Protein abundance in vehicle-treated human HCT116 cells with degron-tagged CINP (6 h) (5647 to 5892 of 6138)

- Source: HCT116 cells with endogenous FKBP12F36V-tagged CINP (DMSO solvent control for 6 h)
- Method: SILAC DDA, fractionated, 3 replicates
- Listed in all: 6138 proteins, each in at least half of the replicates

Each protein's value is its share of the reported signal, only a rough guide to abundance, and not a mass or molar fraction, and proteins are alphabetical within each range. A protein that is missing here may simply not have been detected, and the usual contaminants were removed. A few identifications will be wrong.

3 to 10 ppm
- AGO1
- AHR
- ALDH3B1
- ANGEL2
- ANKRD13A
- ARHGAP45
- ARL6IP6
- BHLHA15
- BICRA
- CAMK1
- CENPU
- CHPF
- COMMD3
- EXOC6
- FUT8
- GON4L
- GPATCH2
- GPBP1L1
- HOMER3
- ICE2
- KLF4
- METTL26
- MRTFA
- NCOA3
- NEMP1
- NXT1
- OGFOD3
- PACSIN1
- PPTC7
- RAB38
- RABL3
- RAP1GAP2
- RMI2
- RNF123
- RUNX3
- RWDD4
- SDR39U1
- SH2B1
- SNX11
- SNX7
- TERF1
- TIMP1
- TRPT1
- TSC22D1
- UBAC2
- ULBP2/RAET1L/RAET1G
- USP46
- VGLL4
- WDR37
- ZBTB8OS
- ZFP36L2

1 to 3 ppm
- ALS2CL
- AMPD3
- AP1S2
- APOL2
- ARFRP1
- ARHGAP11A
- ARPC1A
- ASXL1
- BIRC5
- CA8
- CAMK4
- CCDC117
- CCDC91
- CCNA2
- CCNB2
- CD58
- CENPE
- CEP63
- CFAP36
- CFAP97
- CHD6
- CHPF2
- CLASRP
- CLIC5/CLIC6
- COBL
- COL4A5
- CORO2A
- COX18
- CRYAB
- CTDSP1
- CTIF
- CTNNBIP1
- CTSH
- CYBC1
- CYP1A1
- CYP4F2/CYP4F3
- DCAF10
- DCAF6
- DDX59
- DENND3
- DENND6A
- DGKZ
- DTWD1
- EEF1AKMT1
- EEPD1
- EGR1
- EIF4E3
- ENGASE
- ENO3
- ENTPD4
- ENTR1
- ERCC5
- ERCC8
- EVI5
- EVI5L
- FAM133B/FAM133A
- FAM168A
- FAM20B
- FAM210B
- FBRSL1
- FBXO44
- FBXO6
- FEM1B
- FNBP1
- FNDC3B
- GALNT3
- GATAD1
- GCH1
- GGACT
- GMIP
- GPD1
- GPX4
- GRB7
- GTF2H5
- HACL1
- HECA
- HERPUD1
- HPSE
- ID1
- IFRD1
- IFT122
- IGFBP6
- IRAK1
- JAK1
- JMJD7
- JRKL
- KCNAB2
- KCNK1
- KCT2
- KRT7
- LRRC14
- MAPK8IP3
- MAPKAP1
- MAST2
- MBIP
- MCUB
- MCUR1
- MFHAS1
- MICOS13
- MISP3
- MLLT6
- MMS22L
- MNT
- MOCOS
- MPV17L2
- MTMR2
- MTMR9
- MTRF1
- NAA38
- NABP2
- NAGA
- NBEAL1
- NFE2L1
- NUDT18
- OSBPL2
- OSBPL6
- OTUB2
- PABIR1
- PADI2
- PAM
- PCYOX1L
- PDE6D
- PEX10
- PHKA2
- PHKB
- PIK3C2B
- PLD6
- PLEKHO2
- PPP1R11
- PPP1R9A
- PSD3
- PTOV1
- PTPRS
- RAF1
- RASGRP2
- RASSF7
- RBKS
- RCOR2
- REL
- RFTN1
- RNF181
- RNF185
- RNF34
- SARDH
- SDHAF1
- SEC61A2
- SELENOM
- SELENON
- SENP5
- SERF2
- SKIC2
- SLC12A9
- SLC29A3
- SLC35A1
- SLC41A3
- SLC5A3
- SMAD5
- SMYD2
- SNCA
- SORL1
- STAT2
- SUPT7L
- SYNE3
- SYTL4
- TAF5L
- TASP1
- TCEA2
- TEAD4
- TENT2
- TIPIN
- TNIP1
- TNRC6A
- TPST1
- TRAIP
- TRIM3
- TRIM5
- TSC1
- TSEN15
- TSPAN15
- TTC38
- TTC7B
- TTPAL
- UBASH3B
- UBE2J2
- UGCG
- USP43
- WDR59
- WIPI2
- WWP2
- YAF2
- ZCCHC10
- ZCCHC3
- ZDHHC18
- ZMIZ2
- ZNF440